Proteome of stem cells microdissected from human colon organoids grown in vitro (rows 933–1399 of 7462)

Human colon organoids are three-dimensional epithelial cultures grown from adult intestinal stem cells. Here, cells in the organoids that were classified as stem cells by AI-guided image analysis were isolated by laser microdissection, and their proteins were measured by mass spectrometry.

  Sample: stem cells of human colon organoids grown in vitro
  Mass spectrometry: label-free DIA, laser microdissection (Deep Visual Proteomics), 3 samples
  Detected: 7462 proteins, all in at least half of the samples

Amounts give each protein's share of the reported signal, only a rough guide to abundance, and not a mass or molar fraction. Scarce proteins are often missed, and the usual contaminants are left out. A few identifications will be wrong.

Small COPII coat GTPase SAR1B (SAR1B): 0.017%; Septin-7 (SEPTIN7): 0.017%; Actin-related protein 2/3 complex subunit 5 (ARPC5): 0.017%; UDP-glucose:glycoprotein glucosyltransferase 1 (UGGT1): 0.017%; NADH dehydrogenase [ubiquinone] iron-sulfur protein 3, mitochondrial (NDUFS3): 0.017%; Splicing factor 3A subunit 3 (SF3A3): 0.017%; Transmembrane emp24 domain-containing protein 5 (TMED5): 0.017%; Prolyl 4-hydroxylase subunit alpha-1 (P4HA1): 0.017%; Ubiquitin carboxyl-terminal hydrolase 7 (USP7): 0.017%; Pre-mRNA-processing factor 6 (PRPF6): 0.017%; Paladin (PALD1): 0.017%; IST1 homolog (IST1): 0.017%; 28S rRNA (cytosine(4447)-C(5))-methyltransferase (NOP2): 0.017%; Ubiquitin carboxyl-terminal hydrolase 5 (USP5): 0.017%; Sterol-4-alpha-carboxylate 3-dehydrogenase, decarboxylating (NSDHL): 0.017%; Dolichyl-diphosphooligosaccharide--protein glycosyltransferase subunit MAGT1 (MAGT1): 0.017%; Erlin-2 (ERLIN2): 0.017%; ATP-binding cassette sub-family F member 1 (ABCF1): 0.017%.
Glutathione S-transferase Mu 3 (GSTM3): 0.017%; Omega-amidase NIT2 (NIT2): 0.017%; Small nuclear ribonucleoprotein F (SNRPF): 0.017%; Nuclear protein localization protein 4 homolog (NPLOC4): 0.017%; Calcium/calmodulin-dependent protein kinase type II subunit delta (CAMK2D): 0.017%; Argininosuccinate synthase (ASS1): 0.017%; Serine/threonine-protein kinase PAK 2 (PAK2): 0.017%; Proteasome subunit beta type-5 (PSMB5): 0.017%; Protein-L-isoaspartate(D-aspartate) O-methyltransferase (PCMT1): 0.017%; 26S proteasome non-ATPase regulatory subunit 8 (PSMD8): 0.017%; Probable ATP-dependent RNA helicase DDX46 (DDX46): 0.017%; Hydroxysteroid dehydrogenase-like protein 2 (HSDL2): 0.017%; ATP-dependent RNA helicase DDX42 (DDX42): 0.017%; Anterior gradient protein 3 (AGR3): 0.017%; COX assembly mitochondrial protein homolog (CMC1): 0.017%; Twinfilin-1 (TWF1): 0.017%; Eukaryotic translation initiation factor 3 subunit J (EIF3J): 0.017%; Platelet-activating factor acetylhydrolase IB subunit beta (PAFAH1B1): 0.017%.
Amine oxidase [flavin-containing] A (MAOA): 0.017%; Puromycin-sensitive aminopeptidase (NPEPPS): 0.017%; NADH dehydrogenase [ubiquinone] 1 alpha subcomplex subunit 10, mitochondrial (NDUFA10): 0.017%; General vesicular transport factor p115 (USO1): 0.016%; Acetyl-coenzyme A synthetase, cytoplasmic (ACSS2): 0.016%; Thioredoxin-like protein 1 (TXNL1): 0.016%; 26S proteasome non-ATPase regulatory subunit 12 (PSMD12): 0.016%; SUMO-conjugating enzyme UBC9 (UBE2I): 0.016%; GrpE protein homolog 1, mitochondrial (GRPEL1): 0.016%; Alpha-adducin (ADD1): 0.016%; Transferrin receptor protein 1 (TFRC): 0.016%; Phenylalanine--tRNA ligase alpha subunit (FARSA): 0.016%; WD40 repeat-containing protein SMU1 (SMU1): 0.016%; Leukotriene A-4 hydrolase (LTA4H): 0.016%; D-dopachrome decarboxylase (DDT): 0.016%; 26S proteasome non-ATPase regulatory subunit 6 (PSMD6): 0.016%; Spermine synthase (SMS): 0.016%; Cathepsin D (CTSD): 0.016%.
NADP-dependent malic enzyme (ME1): 0.016%; Peptidyl-prolyl cis-trans isomerase D (PPID): 0.016%; Mitochondrial carrier homolog 2 (MTCH2): 0.016%; Clathrin interactor 1 (CLINT1): 0.016%; Scavenger receptor cysteine-rich domain-containing protein DMBT1 (DMBT1): 0.016%; OCIA domain-containing protein 1 (OCIAD1): 0.016%; Scaffold attachment factor B1 (SAFB): 0.016%; RNA-binding protein 4B (RBM4B): 0.016%; SPARC-related modular calcium-binding protein 2 (SMOC2): 0.016%; Tubulin--tyrosine ligase-like protein 12 (TTLL12): 0.016%; Protein SGT1 homolog (SUGT1): 0.016%; Mitogen-activated protein kinase 3 (MAPK3): 0.016%; Mitochondrial proton/calcium exchanger protein (LETM1): 0.016%; Rab-like protein 6 (RABL6): 0.016%; Adenosine 5'-monophosphoramidase HINT2 (HINT2): 0.016%; DNA polymerase alpha catalytic subunit (POLA1): 0.016%; Leucine zipper protein 1 (LUZP1): 0.016%; Interferon regulatory factor 2-binding protein 2 (IRF2BP2): 0.016%.
Protein transport protein Sec31A (SEC31A): 0.016%; Polypyrimidine tract-binding protein 3 (PTBP3): 0.016%; NADH dehydrogenase [ubiquinone] 1 alpha subcomplex subunit 2 (NDUFA2): 0.016%; Calcium-activated chloride channel regulator 4 (CLCA4): 0.016%; Acyl-protein thioesterase 2 (LYPLA2): 0.016%; Costars family protein ABRACL (ABRACL): 0.016%; Glutathione peroxidase 1 (GPX1): 0.016%; ATP-binding cassette sub-family E member 1 (ABCE1): 0.016%; Glycogen phosphorylase, liver form (PYGL): 0.016%; Methionine adenosyltransferase 2 subunit beta (MAT2B): 0.016%; Adenine phosphoribosyltransferase (APRT): 0.016%; DnaJ homolog subfamily A member 2 (DNAJA2): 0.016%; Superoxide dismutase [Mn], mitochondrial (SOD2): 0.016%; Oxysterol-binding protein 1 (OSBP): 0.016%; Arginine and glutamate-rich protein 1 (ARGLU1): 0.016%; TNFAIP3-interacting protein 2 (TNIP2): 0.016%; NEDD8-conjugating enzyme Ubc12 (UBE2M): 0.016%; Hexokinase-2 (HK2): 0.016%.
Transcription factor A, mitochondrial (TFAM): 0.016%; NADH dehydrogenase [ubiquinone] 1 beta subcomplex subunit 8, mitochondrial (NDUFB8): 0.016%; Ribosome biogenesis regulatory protein homolog (RRS1): 0.016%; U6 snRNA-associated Sm-like protein LSm6 (LSM6): 0.016%; Tyrosine--tRNA ligase, mitochondrial (YARS2): 0.016%; Synaptic vesicle membrane protein VAT-1 homolog (VAT1): 0.016%; Small ribosomal subunit protein eS27 (RPS27): 0.016%; Gamma-adducin (ADD3): 0.016%; NADH dehydrogenase [ubiquinone] 1 beta subcomplex subunit 4 (NDUFB4): 0.016%; Four and a half LIM domains protein 2 (FHL2): 0.016%; Nucleobindin-1 (NUCB1): 0.016%; ATPase family AAA domain-containing protein 3A (ATAD3A): 0.016%; Double-stranded RNA-specific adenosine deaminase (ADAR): 0.016%; Heterogeneous nuclear ribonucleoprotein H2 (HNRNPH2): 0.016%; Glyoxylate reductase/hydroxypyruvate reductase (GRHPR): 0.016%; Core histone macro-H2A.2 (MACROH2A2): 0.016%; Sorting nexin-2 (SNX2): 0.016%; DNA replication licensing factor MCM2 (MCM2): 0.016%.
Coiled-coil and C2 domain-containing protein 1A (CC2D1A): 0.016%; 116 kDa U5 small nuclear ribonucleoprotein component (EFTUD2): 0.016%; Serine/arginine-rich splicing factor 11 (SRSF11): 0.015%; Periostin (POSTN): 0.015%; Epidermal growth factor receptor kinase substrate 8-like protein 2 (EPS8L2): 0.015%; Mitogen-activated protein kinase 13 (MAPK13): 0.015%; SEC23-interacting protein (SEC23IP): 0.015%; Choline dehydrogenase, mitochondrial (CHDH): 0.015%; Chondroitin sulfate synthase 2 (CHPF): 0.015%; Nuclear pore complex protein Nup205 (NUP205): 0.015%; AP-1 complex subunit mu-2 (AP1M2): 0.015%; Eukaryotic peptide chain release factor subunit 1 (ETF1): 0.015%; ADP-ribosylation factor GTPase-activating protein 2 (ARFGAP2): 0.015%; Mitochondrial import receptor subunit TOM70 (TOMM70): 0.015%; U1 small nuclear ribonucleoprotein A (SNRPA): 0.015%; Quinone oxidoreductase (CRYZ): 0.015%; EH domain-containing protein 4 (EHD4): 0.015%; Arfaptin-1 (ARFIP1): 0.015%.
Protein SON (SON): 0.015%; Phosphoribosyl pyrophosphate synthase-associated protein 2 (PRPSAP2): 0.015%; Prefoldin subunit 2 (PFDN2): 0.015%; Transportin-1 (TNPO1): 0.015%; 26S proteasome non-ATPase regulatory subunit 5 (PSMD5): 0.015%; Superoxide dismutase [Cu-Zn] (SOD1): 0.015%; Macrophage-capping protein (CAPG): 0.015%; Bifunctional 3'-phosphoadenosine 5'-phosphosulfate synthase 1 (PAPSS1): 0.015%; Protein TFG (TFG): 0.015%; Epidermal growth factor receptor kinase substrate 8-like protein 3 (EPS8L3): 0.015%; Exportin-1 (XPO1): 0.015%; Extended synaptotagmin-1 (ESYT1): 0.015%; Glycine--tRNA ligase (GARS1): 0.015%; BUB3-interacting and GLEBS motif-containing protein ZNF207 (ZNF207): 0.015%; Ataxin-2-like protein (ATXN2L): 0.015%; RNA cytidine acetyltransferase (NAT10): 0.015%; DNA polymerase zeta catalytic subunit (REV3L): 0.015%; Serine-threonine kinase receptor-associated protein (STRAP): 0.015%.
Eukaryotic translation initiation factor 3 subunit H (EIF3H): 0.015%; Isocitrate dehydrogenase [NAD] subunit alpha, mitochondrial (IDH3A): 0.015%; Pre-mRNA-processing factor 40 homolog A (PRPF40A): 0.015%; Cytochrome c oxidase subunit 6B1 (COX6B1): 0.015%; Propionyl-CoA carboxylase beta chain, mitochondrial (PCCB): 0.015%; Alpha-actinin-2 (ACTN2): 0.015%; Unconventional myosin-Ic (MYO1C): 0.015%; Acyl-protein thioesterase 1 (LYPLA1): 0.015%; Transmembrane 9 superfamily member 2 (TM9SF2): 0.015%; Sodium/potassium-transporting ATPase subunit beta-3 (ATP1B3): 0.015%; Cytochrome b5 type B (CYB5B): 0.015%; Aminoacyl tRNA synthase complex-interacting multifunctional protein 1 (AIMP1): 0.015%; Pyridoxal kinase (PDXK): 0.015%; Charged multivesicular body protein 2a (CHMP2A): 0.015%; E3 ubiquitin/ISG15 ligase TRIM25 (TRIM25): 0.015%; NADH dehydrogenase [ubiquinone] flavoprotein 3, mitochondrial (NDUFV3): 0.015%; Adipocyte plasma membrane-associated protein (APMAP): 0.015%; Vesicle-associated membrane protein-associated protein B/C (VAPB): 0.015%.
Ubiquitin carboxyl-terminal hydrolase isozyme L1 (UCHL1): 0.015%; Non-histone chromosomal protein HMG-14 (HMGN1): 0.015%; Phosphoglucomutase-like protein 5 (PGM5): 0.015%; Apoptotic chromatin condensation inducer in the nucleus (ACIN1): 0.015%; NADH dehydrogenase [ubiquinone] 1 beta subcomplex subunit 9 (NDUFB9): 0.015%; Cell division cycle and apoptosis regulator protein 1 (CCAR1): 0.014%; Cytochrome b5 (CYB5A): 0.014%; Transmembrane 9 superfamily member 4 (TM9SF4): 0.014%; Small COPII coat GTPase SAR1A (SAR1A): 0.014%; Signal transducer and activator of transcription 1-alpha/beta (STAT1): 0.014%; Polyadenylate-binding protein 4 (PABPC4): 0.014%; Histidine--tRNA ligase, cytoplasmic (HARS1): 0.014%; Aflatoxin B1 aldehyde reductase member 2 (AKR7A2): 0.014%; UDP-glucuronosyltransferase 2B17 (UGT2B17): 0.014%; Metastasis-associated protein MTA2 (MTA2): 0.014%; S-phase kinase-associated protein 1 (SKP1): 0.014%; RNA transcription, translation and transport factor protein (RTRAF): 0.014%; Fructose-1,6-bisphosphatase 1 (FBP1): 0.014%.
DnaJ homolog subfamily C member 8 (DNAJC8): 0.014%; Pinin (PNN): 0.014%; Protein transport protein Sec23A (SEC23A): 0.014%; Acyl-coenzyme A thioesterase 1 (ACOT1): 0.014%; Calpastatin (CAST): 0.014%; tRNA methyltransferase 10 homolog C (TRMT10C): 0.014%; Serine/arginine-rich splicing factor 10 (SRSF10): 0.014%; Glucose-6-phosphate 1-dehydrogenase (G6PD): 0.014%; Prenylcysteine oxidase 1 (PCYOX1): 0.014%; Copine-1 (CPNE1): 0.014%; Histone deacetylase complex subunit SAP18 (SAP18): 0.014%; Protein MEMO1 (MEMO1): 0.014%; AP-2 complex subunit alpha-1 (AP2A1): 0.014%; PRA1 family protein 3 (ARL6IP5): 0.014%; Large proline-rich protein BAG6 (BAG6): 0.014%; H/ACA ribonucleoprotein complex subunit DKC1 (DKC1): 0.014%; Aspartyl aminopeptidase (DNPEP): 0.014%; Ubiquitin-conjugating enzyme E2 D3 (UBE2D3): 0.014%.
Vesicle-associated membrane protein 5 (VAMP5): 0.014%; LIM domain only protein 7 (LMO7): 0.014%; Ubiquilin-1 (UBQLN1): 0.014%; HIG1 domain family member 1A, mitochondrial (HIGD1A): 0.014%; Septin-11 (SEPTIN11): 0.014%; Endothelial differentiation-related factor 1 (EDF1): 0.014%; Hydroxymethylglutaryl-CoA lyase, mitochondrial (HMGCL): 0.014%; BOS complex subunit NCLN (NCLN): 0.014%; ATPase GET3 (GET3): 0.014%; Na(+)/H(+) exchange regulatory cofactor NHE-RF1 (NHERF1): 0.014%; Adenylosuccinate synthetase isozyme 2 (ADSS2): 0.014%; Serine/threonine-protein phosphatase PP1-beta catalytic subunit (PPP1CB): 0.014%; Regulator of nonsense transcripts 1 (UPF1): 0.014%; Endoplasmic reticulum metallopeptidase 1 (ERMP1): 0.014%; Prefoldin subunit 6 (PFDN6): 0.014%; FAS-associated factor 2 (FAF2): 0.014%; DAZ-associated protein 1 (DAZAP1): 0.014%; Cytochrome c oxidase assembly factor 3 homolog, mitochondrial (COA3): 0.014%.
Signal peptidase complex subunit 3 (SPCS3): 0.014%; Cell division cycle 5-like protein (CDC5L): 0.014%; Splicing factor 3B subunit 6 (SF3B6): 0.014%; 3-hydroxyisobutyryl-CoA hydrolase, mitochondrial (HIBCH): 0.014%; Large ribosomal subunit protein eL32 (RPL32): 0.014%; RNA-binding protein 3 (RBM3): 0.014%; Emerin (EMD): 0.014%; Jupiter microtubule associated homolog 1 (JPT1): 0.014%; Growth factor receptor-bound protein 2 (GRB2): 0.014%; Protein phosphatase 1 regulatory subunit 1B (PPP1R1B): 0.014%; Guanine nucleotide-binding protein G(s) subunit alpha isoforms short (GNAS): 0.014%; 1-phosphatidylinositol 4,5-bisphosphate phosphodiesterase eta-1 (PLCH1): 0.014%; Guanine nucleotide-binding protein G(I)/G(S)/G(O) subunit gamma-5 (GNG5): 0.014%; Syndecan-1 (SDC1): 0.014%; Testin (TES): 0.014%; Peptidyl-prolyl cis-trans isomerase FKBP2 (FKBP2): 0.014%; Serine/threonine-protein kinase 24 (STK24): 0.014%; DmX-like protein 1 (DMXL1): 0.014%.
Ensconsin (MAP7): 0.013%; Vitamin K-dependent protein S (PROS1): 0.013%; Protein mago nashi homolog (MAGOH): 0.013%; Myoferlin (MYOF): 0.013%; NAD(P) transhydrogenase, mitochondrial (NNT): 0.013%; Tubulin beta-6 chain (TUBB6): 0.013%; Protein CutA (CUTA): 0.013%; [Pyruvate dehydrogenase (acetyl-transferring)] kinase isozyme 1, mitochondrial (PDK1): 0.013%; Insulin-degrading enzyme (IDE): 0.013%; Coactosin-like protein (COTL1): 0.013%; Transcription elongation factor A protein 1 (TCEA1): 0.013%; SWI/SNF-related matrix-associated actin-dependent regulator of chromatin subfamily D member 2 (SMARCD2): 0.013%; Diphosphomevalonate decarboxylase (MVD): 0.013%; Proto-oncogene tyrosine-protein kinase Src (SRC): 0.013%; ATP-dependent RNA helicase DDX18 (DDX18): 0.013%; Serpin H1 (SERPINH1): 0.013%; Cytochrome b-c1 complex subunit 7 (UQCRB): 0.013%; Ras-related protein Rab-5B (RAB5B): 0.013%.
AP-2 complex subunit beta (AP2B1): 0.013%; PR domain zinc finger protein 2 (PRDM2): 0.013%; Aspartyl/asparaginyl beta-hydroxylase (ASPH): 0.013%; Propionyl-CoA carboxylase alpha chain, mitochondrial (PCCA): 0.013%; Collagen alpha-3(VI) chain (COL6A3): 0.013%; Lipolysis-stimulated lipoprotein receptor (LSR): 0.013%; Serine/threonine-protein kinase tousled-like 2 (TLK2): 0.013%; Tubulin beta-2A chain (TUBB2A): 0.013%; Probable ATP-dependent RNA helicase DDX6 (DDX6): 0.013%; Actin-binding protein WASF2 (WASF2): 0.013%; Importin-4 (IPO4): 0.013%; Transcription factor BTF3 homolog 4 (BTF3L4): 0.013%; Collagen alpha-1(III) chain (COL3A1): 0.013%; Small ribosomal subunit protein uS12 (RPS23): 0.013%; AP-2 complex subunit mu (AP2M1): 0.013%; NADH dehydrogenase [ubiquinone] iron-sulfur protein 2, mitochondrial (NDUFS2): 0.013%; 2-oxoisovalerate dehydrogenase subunit alpha, mitochondrial (BCKDHA): 0.013%; dCTP pyrophosphatase 1 (DCTPP1): 0.013%.
Regenerating islet-derived protein 4 (REG4): 0.013%; Transformer-2 protein homolog alpha (TRA2A): 0.013%; Short-chain specific acyl-CoA dehydrogenase, mitochondrial (ACADS): 0.013%; Ubiquitin carboxyl-terminal hydrolase isozyme L3 (UCHL3): 0.013%; Ran GTPase-activating protein 1 (RANGAP1): 0.013%; Serine protease HTRA2, mitochondrial (HTRA2): 0.013%; Coatomer subunit zeta-1 (COPZ1): 0.013%; Glyoxalase domain-containing protein 4 (GLOD4): 0.013%; Transmembrane protein 33 (TMEM33): 0.013%; Ras GTPase-activating protein-binding protein 2 (G3BP2): 0.013%; AP-1 complex subunit gamma-1 (AP1G1): 0.013%; Prostaglandin reductase 1 (PTGR1): 0.013%; Methylcrotonoyl-CoA carboxylase beta chain, mitochondrial (MCCC2): 0.013%; Protein dpy-30 homolog (DPY30): 0.013%; 6-phosphofructo-2-kinase/fructose-2,6-bisphosphatase 2 (PFKFB2): 0.013%; Ribosomal protein S6 kinase alpha-1 (RPS6KA1): 0.013%; Cation-dependent mannose-6-phosphate receptor (M6PR): 0.013%; Fermitin family homolog 1 (FERMT1): 0.013%.
Cell cycle control protein 50B (TMEM30B): 0.013%; Sodium channel and clathrin linker 1 (SCLT1): 0.013%; Endoplasmic reticulum resident protein 29 (ERP29): 0.013%; Laminin subunit alpha-4 (LAMA4): 0.013%; ATP synthase subunit epsilon-like protein, mitochondrial (ATP5F1EP2): 0.013%; UDP-glucose 4-epimerase (GALE): 0.013%; E3 ubiquitin-protein ligase HUWE1 (HUWE1): 0.013%; DNA topoisomerase 2-beta (TOP2B): 0.013%; Ribose-phosphate pyrophosphokinase 2 (PRPS2): 0.013%; Receptor expression-enhancing protein 5 (REEP5): 0.013%; General transcription factor II-I (GTF2I): 0.013%; Mitotic interactor and substrate of PLK1 (MISP): 0.013%; 182 kDa tankyrase-1-binding protein (TNKS1BP1): 0.013%; Sideroflexin-3 (SFXN3): 0.013%; Large neutral amino acids transporter small subunit 1 (SLC7A5): 0.013%; eIF5-mimic protein 1 (BZW2): 0.013%; Coxsackievirus and adenovirus receptor (CXADR): 0.013%; Isovaleryl-CoA dehydrogenase, mitochondrial (IVD): 0.013%.
Purine nucleoside phosphorylase (PNP): 0.013%; N-acetylgalactosaminyltransferase 7 (GALNT7): 0.013%; Structural maintenance of chromosomes protein 1A (SMC1A): 0.013%; Large ribosomal subunit protein mL38 (MRPL38): 0.013%; Kinectin (KTN1): 0.013%; Replication protein A 32 kDa subunit (RPA2): 0.013%; NADH dehydrogenase [ubiquinone] 1 alpha subcomplex subunit 8 (NDUFA8): 0.013%; E3 SUMO-protein ligase RanBP2 (RANBP2): 0.012%; Acylamino-acid-releasing enzyme (APEH): 0.012%; Tumor protein D52 (TPD52): 0.012%; Aspartate aminotransferase, cytoplasmic (GOT1): 0.012%; Disks large homolog 1 (DLG1): 0.012%; Golgi apparatus protein 1 (GLG1): 0.012%; Aldehyde dehydrogenase family 3 member A2 (ALDH3A2): 0.012%; Cytoplasmic FMR1-interacting protein 1 (CYFIP1): 0.012%; Probable ATP-dependent RNA helicase DDX23 (DDX23): 0.012%; Signal recognition particle subunit SRP68 (SRP68): 0.012%; Alcohol dehydrogenase 1C (ADH1C): 0.012%.
Eukaryotic translation initiation factor 4 gamma 2 (EIF4G2): 0.012%; Drebrin (DBN1): 0.012%; Ribosome maturation protein SBDS (SBDS): 0.012%; Chromogranin-A (CHGA): 0.012%; Presequence protease, mitochondrial (PITRM1): 0.012%; Insulin-like growth factor 2 mRNA-binding protein 2 (IGF2BP2): 0.012%; 5'-AMP-activated protein kinase catalytic subunit alpha-1 (PRKAA1): 0.012%; Calcium uniporter protein, mitochondrial (MCU): 0.012%; PDZ and LIM domain protein 5 (PDLIM5): 0.012%; Fatty acid CoA ligase Acsl3 (ACSL3): 0.012%; DNA-directed RNA polymerases I and III subunit RPAC2 (POLR1D): 0.012%; SWI/SNF-related matrix-associated actin-dependent regulator of chromatin subfamily A member 5 (SMARCA5): 0.012%; Importin subunit alpha-3 (KPNA4): 0.012%; Sulfhydryl oxidase 1 (QSOX1): 0.012%; Ras-related protein Rab-25 (RAB25): 0.012%; DNA mismatch repair protein Msh2 (MSH2): 0.012%; Programmed cell death protein 10 (PDCD10): 0.012%; Chromodomain-helicase-DNA-binding protein 4 (CHD4): 0.012%.
Cytochrome c oxidase subunit 7A2-like, mitochondrial (COX7A2L): 0.012%; Pyrroline-5-carboxylate reductase 1, mitochondrial (PYCR1): 0.012%; Thiosulfate:glutathione sulfurtransferase (TSTD1): 0.012%; Sideroflexin-1 (SFXN1): 0.012%; Coatomer subunit epsilon (COPE): 0.012%; Mitochondrial-processing peptidase subunit beta (PMPCB): 0.012%; Ras-related protein Rab-14 (RAB14): 0.012%; Profilin-2 (PFN2): 0.012%; DnaJ homolog subfamily C member 3 (DNAJC3): 0.012%; Proteasomal ubiquitin receptor ADRM1 (ADRM1): 0.012%; Protein FAM136A (FAM136A): 0.012%; Cyclin-dependent kinase 11B (CDK11B): 0.012%; Tripeptidyl-peptidase 2 (TPP2): 0.012%; BRO1 domain-containing protein BROX (BROX): 0.012%; Small ribosomal subunit protein mS29 (DAP3): 0.012%; ATP-binding cassette sub-family D member 3 (ABCD3): 0.012%; Acetoacetyl-CoA synthetase (AACS): 0.012%; Transcription factor BTF3 (BTF3): 0.012%.
Elongation factor G, mitochondrial (GFM1): 0.012%; Guanine nucleotide-binding protein-like 3 (GNL3): 0.012%; Prostaglandin F2 receptor negative regulator (PTGFRN): 0.012%; E3 UFM1-protein ligase 1 (UFL1): 0.012%; H/ACA ribonucleoprotein complex subunit 1 (GAR1): 0.012%; NADH-cytochrome b5 reductase 3 (CYB5R3): 0.012%; Ubiquitin-fold modifier 1 (UFM1): 0.012%; Plexin-B2 (PLXNB2): 0.012%; Vacuolar protein sorting-associated protein 29 (VPS29): 0.012%; NADH dehydrogenase [ubiquinone] iron-sulfur protein 8, mitochondrial (NDUFS8): 0.012%; Nucleolar transcription factor 1 (UBTF): 0.012%; SH3 domain-containing kinase-binding protein 1 (SH3KBP1): 0.012%; Signal recognition particle receptor subunit alpha (SRPRA): 0.012%; Myotrophin (MTPN): 0.012%; U3 small nucleolar ribonucleoprotein protein IMP4 (IMP4): 0.012%; MARCKS-related protein (MARCKSL1): 0.012%; Reticulophagy regulator 3 (RETREG3): 0.012%; Importin-7 (IPO7): 0.012%.
Mucin-17 (MUC17): 0.012%; Ras-related protein Ral-A (RALA): 0.012%; Splicing factor 3B subunit 4 (SF3B4): 0.012%; Serine/threonine-protein phosphatase 2A 55 kDa regulatory subunit B alpha isoform (PPP2R2A): 0.012%; Endophilin-A2 (SH3GL1): 0.012%; Osteoclast-stimulating factor 1 (OSTF1): 0.012%; Mitochondrial import inner membrane translocase subunit TIM44 (TIMM44): 0.012%; BAG family molecular chaperone regulator 2 (BAG2): 0.012%; Cysteine and glycine-rich protein 1 (CSRP1): 0.012%; AP-2 complex subunit sigma (AP2S1): 0.012%; Phosphomannomutase 2 (PMM2): 0.012%; Ribonucleoside-diphosphate reductase subunit M2 (RRM2): 0.012%; Bcl-2-like protein 2 (BCL2L2): 0.012%; Chromobox protein homolog 5 (CBX5): 0.012%; Actin-like protein 6A (ACTL6A): 0.012%; TIR domain-containing adapter molecule 2 (TICAM2): 0.012%; EH domain-containing protein 1 (EHD1): 0.012%; Eukaryotic translation initiation factor 5B (EIF5B): 0.012%.
Mitochondrial inner membrane m-AAA protease component AFG3L2 (AFG3L2): 0.012%; Phosphopentomutase (PGM2): 0.012%; NADH dehydrogenase [ubiquinone] 1 alpha subcomplex subunit 6 (NDUFA6): 0.012%; Signal peptidase complex subunit 1 (SPCS1): 0.012%; Serine/arginine-rich splicing factor 4 (SRSF4): 0.012%; GTP-binding protein 4 (GTPBP4): 0.012%; Myosin-10 (MYH10): 0.012%; NADH dehydrogenase [ubiquinone] 1 beta subcomplex subunit 3 (NDUFB3): 0.012%; MOB kinase activator 1A (MOB1A): 0.012%; G-rich sequence factor 1 (GRSF1): 0.012%; SUMO-activating enzyme subunit 2 (UBA2): 0.012%; Importin-5 (IPO5): 0.012%; Exosome RNA helicase MTR4 (MTREX): 0.012%; 1,4-alpha-glucan-branching enzyme (GBE1): 0.012%; Small ribosomal subunit protein eS17 (RPS17): 0.012%; Unconventional myosin-VI (MYO6): 0.012%; Sorting and assembly machinery component 50 homolog (SAMM50): 0.012%; Pro-interleukin-16 (IL16): 0.012%.
Spliceosome associated factor 3, U4/U6 recycling protein (SART3): 0.011%; Eukaryotic translation initiation factor 1 (EIF1): 0.011%; Thrombospondin-4 (THBS4): 0.011%; Calponin-2 (CNN2): 0.011%; Calcium homeostasis endoplasmic reticulum protein (CHERP): 0.011%; Protein transport protein Sec16A (SEC16A): 0.011%; Myb-binding protein 1A (MYBBP1A): 0.011%; Golgi reassembly-stacking protein 2 (GORASP2): 0.011%; Ephrin type-B receptor 2 (EPHB2): 0.011%; Glutamine synthetase (GLUL): 0.011%; La-related protein 1 (LARP1): 0.011%; Dehydrogenase/reductase SDR family member 7 (DHRS7): 0.011%; Villin-like protein (VILL): 0.011%; Thioredoxin domain-containing protein 12 (TXNDC12): 0.011%; CDGSH iron-sulfur domain-containing protein 2 (CISD2): 0.011%; Protein canopy homolog 2 (CNPY2): 0.011%; Pre-mRNA-splicing factor SPF27 (BCAS2): 0.011%; Succinate--CoA ligase [ADP-forming] subunit beta, mitochondrial (SUCLA2): 0.011%.
LEM domain-containing protein 2 (LEMD2): 0.011%; Endoplasmic reticulum-Golgi intermediate compartment protein 1 (ERGIC1): 0.011%; DnaJ homolog subfamily A member 1 (DNAJA1): 0.011%; Reticulocalbin-2 (RCN2): 0.011%; Luc7-like protein 3 (LUC7L3): 0.011%; Solute carrier family 2, facilitated glucose transporter member 1 (SLC2A1): 0.011%; Large ribosomal subunit protein mL43 (MRPL43): 0.011%; NADH dehydrogenase [ubiquinone] 1 alpha subcomplex subunit 7 (NDUFA7): 0.011%; Constitutive coactivator of PPAR-gamma-like protein 1 (FAM120A): 0.011%; Actin-related protein 2/3 complex subunit 1A (ARPC1A): 0.011%; Signal peptidase complex catalytic subunit SEC11A (SEC11A): 0.011%; Structural maintenance of chromosomes protein 3 (SMC3): 0.011%; ADP-ribosylation factor 6 (ARF6): 0.011%; Mitochondrial import inner membrane translocase subunit Tim8 B (TIMM8B): 0.011%; Dynamin-1-like protein (DNM1L): 0.011%; E3 ubiquitin-protein ligase UBR4 (UBR4): 0.011%; Tubulin-folding cofactor B (TBCB): 0.011%; Peroxisomal acyl-coenzyme A oxidase 1 (ACOX1): 0.011%.
Calumenin (CALU): 0.011%; Dihydropteridine reductase (QDPR): 0.011%; Non-selective voltage-gated ion channel VDAC3 (VDAC3): 0.011%; Nuclear transport factor 2 (NUTF2): 0.011%; Tubulin gamma-1 chain (TUBG1): 0.011%; Tropomodulin-3 (TMOD3): 0.011%; Nuclear pore complex protein Nup155 (NUP155): 0.011%; Treacle protein (TCOF1): 0.011%; Ribonucleoprotein PTB-binding 1 (RAVER1): 0.011%; DBIRD complex subunit ZNF326 (ZNF326): 0.011%; NAD(P)H-hydrate epimerase (NAXE): 0.011%; Collagen alpha-2(VI) chain (COL6A2): 0.011%; Casein kinase II subunit beta (CSNK2B): 0.011%; Programmed cell death protein 5 (PDCD5): 0.011%; Anamorsin (CIAPIN1): 0.011%; Host cell factor 1 (HCFC1): 0.011%; BOS complex subunit NOMO1 (NOMO1): 0.011%.